Acsm5 (Acyl-coenzyme A synthetase ACSM5, mitochondrial) in Mus musculus

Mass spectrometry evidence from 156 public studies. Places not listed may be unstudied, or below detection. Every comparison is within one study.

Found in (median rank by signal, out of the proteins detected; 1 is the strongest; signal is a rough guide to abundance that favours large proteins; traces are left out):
- hepatocytes | rank 430 of 3600 (6 studies, 260 to 1200)
- liver | rank 590 of 4500 (93 studies, middle half 480 to 770)
- primary hepatocytes | rank 710 of 4900 (2 studies, 520 to 900)
- kidney tubules | rank 840 of 6100 (2 studies, 570 to 1100)
- kidney | rank 750 of 4600 (27 studies, middle half 540 to 920)
- kidney cortex | rank 610 of 1700 (1 study)
- heart left ventricle | rank 1600 of 4200 (1 study)
- heart | rank 2000 of 4500 (11 studies, middle half 1600 to 2500)
- glomerulus | rank 2300 of 5100 (4 studies, 1500 to 2700)
- muscle | rank 2000 of 3500 (1 study)
- gonadal adipose tissue | rank 2900 of 6400 (1 study)
- right ventricle | rank 2800 of 4800 (2 studies, 2600 to 3000)
- astrocytes | rank 3200 of 6200 (1 study)
- brown adipose tissue | rank 3300 of 6100 (3 studies, 3000 to 5000)
- left ventricle | rank 3100 of 5100 (2 studies, 3000 to 3200)
- cardiomyocytes | rank 3300 of 5800 (2 studies, 2800 to 3800)
- subcutaneous adipose tissue | rank 4200 of 8700 (1 study)
- subcutaneous white adipose tissue | rank 4000 of 7100 (2 studies, 3400 to 4600)
- adipose tissue | rank 4100 of 6500 (1 study)
- visceral adipose tissue | rank 4800 of 8700 (1 study)
- liver sinusoidal endothelial cells | rank 4200 of 6500 (1 study)
- glomeruli | rank 5300 of 9700 (1 study)
- kidney glomerulus | rank 5400 of 8800 (1 study)
- gonadal white adipocytes | rank 5100 of 7600 (1 study)

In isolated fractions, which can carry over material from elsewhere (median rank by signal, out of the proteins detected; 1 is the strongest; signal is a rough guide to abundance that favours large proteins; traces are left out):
- liver, mitochondria | rank 190 of 1800 (8 studies, middle half 160 to 260)
- kidney tubular epithelial cells, mitochondria | rank 180 of 1400 (1 study)
- liver, nuclear extract | rank 420 of 6500 (1 study)
- liver, cytoplasm | rank 440 of 6600 (1 study)
- kidney, mitochondria | rank 200 of 1100 (2 studies, 200 to 210)
- primary hepatocytes, insoluble fraction | rank 450 of 2200 (1 study)
- kidney, extracted fraction | rank 480 of 2300 (1 study)
- kidney, nuclear extract | rank 920 of 7200 (1 study)
- liver, membranes | rank 750 of 3500 (1 study)
- heart, mitochondria | rank 790 of 3000 (1 study)

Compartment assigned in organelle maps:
- mitochondrion | liver

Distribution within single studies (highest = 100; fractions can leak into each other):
- liver mitochondria 100, kidney mitochondria 43, heart mitochondria 3, brown adipose tissue mitochondria 1
- kidney 100, liver 69, brain 17
- kidney 100
- liver 100, kidney 86, brain 16
- liver 100, kidney 69, heart 23, gonadal adipose tissue 11, down to subcutaneous white adipose tissue 10

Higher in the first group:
- 4 weeks vs 1 week of age [kidney of C57BL/6J mice]: 7.5-fold (n=10)
- old (20 months) vs young (3 months) [left ventricle of male C57BL/6J mice]: 3.8-fold (n=5)
- NPLC0393 vs no NPLC0393, both with CCl4 [liver of male C57BL/6 mice]: 1.6-fold (n=3)
- 4 weeks vs 1 week of age [liver of C57BL/6J mice]: 4.9-fold (n=10)
- 24 h 2D culture of primary hepatocytes vs whole liver [primary hepatocytes isolated from liver of adult male C57BL/6NTac mice and 2D-cultured vs liver of adult male C57BL/6NTac mice]: 2.3-fold (n=8)
- old (20 months) vs young (3 months) [right ventricle of male C57BL/6J mice]: 3.1-fold (n=5)
- cold (5 °C) vs thermoneutral (30 °C), 3 weeks [subcutaneous white adipose tissue of male C57BL/6J mice]: 1.6-fold (n=5)

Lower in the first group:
- anti-CD40 + IL-4 (40 h) vs naive [B cells purified from lymph nodes of adult C57BL/6 mice]: 2.7-fold (n=3)
- anti-IgM + anti-CD40 + IL-4 (40 h) vs naive [B cells purified from lymph nodes of adult C57BL/6 mice]: 1.8-fold (n=3)
- anti-IgM + IL-4 (40 h) vs naive [B cells purified from lymph nodes of adult C57BL/6 mice]: 2.5-fold (n=3)
- germline Ucp1 knockout vs wild type [brown adipose tissue of adult mice]: 1.4-fold (n=8)
- Ssbp1 knockout vs control [ultrapure mitochondria isolated from hearts of 17-week-old mice]: 2-fold (n=5)
- unilateral ureteral obstruction vs sham operation [kidney of adult mice]: 11-fold (n=5)
- polypharmacy vs control, old males [left ventricle of old male C57BL/6JArc mice]: 1.6-fold (n=7)
- DEN-induced tumor vs saline-treated liver [mitochondria isolated from liver of adult C3H/HeJ mice]: 2.5-fold (n=8)
- DEN-induced tumor vs nontumor tissue of DEN-treated mice [mitochondria isolated from liver of adult C3H/HeJ mice]: 3.6-fold (n=9)
- Apc/Smad4 intestinal cancer cachexia vs wild-type littermates, females [liver of C57BL/6N-background mice]: 1.3-fold (n=2)
- Apc/Smad4 intestinal cancer cachexia vs wild-type littermates, males [liver of C57BL/6N-background mice]: 1.5-fold (n=2)
- SEKI melanoma xenograft cachexia vs tumour-free controls, females [liver of BALB/c nude mice]: 1.5-fold (n=2)
- SEKI melanoma xenograft cachexia vs tumour-free controls, males [liver of BALB/c nude mice]: 1.4-fold (n=2)
- CDAHFD vs regular chow [liver of mice]: 1.6-fold (n=6)
- CCl4 vs olive oil control [liver of male C57BL/6 mice]: 1.8-fold (n=3)
- hepatocyte Tsc1 knockout with RagA GTP vs wild type [livers of adult female mice after 24 h fasting]: 1.8-fold (n=4)
- advanced NASH (fibrotic) vs normal [liver of mice]: 1.9-fold (n=8)
- liver-specific Lonp1 knockout vs wild type [liver of mice]: 1.7-fold (n=3)
- Pkp2 conditional knockout vs control [right ventricle of mice]: 2-fold (n=5)

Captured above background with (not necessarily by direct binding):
- Tfam-FLAG vs wild-type anti-FLAG pull-down, low-salt buffer [anti-FLAG pull-downs from crude mitochondria of liver of 13-week-old mice]: quantified only in FLAG low salt (n=4)

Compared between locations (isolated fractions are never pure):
- kidney vs liver [Mus musculus mitochondria]: 2.3-fold lower (n=5)
- kidney vs brain [Mus musculus]: 5.7-fold higher (n=2)
- kidney vs brain [Mus musculus]: 5.1-fold higher (n=2)
- kidney vs liver, ZT4 [Mus musculus nuclear extract]: 2.6-fold lower (n=3)
- liver vs heart [Mus musculus mitochondria]: 40-fold higher (n=5)
- liver vs brain [Mus musculus]: 4-fold higher (n=2)
- liver vs brain [Mus musculus]: 6-fold higher (n=2)
- lung vs kidney [Mus musculus]: quantified only in kidney (n=3)
- lung vs liver, ZT7 [Mus musculus nuclear extract]: quantified only in Liver ZT7 (n=3)
- lung vs liver, ZT10 [Mus musculus nuclear extract]: 5.7-fold lower (n=3)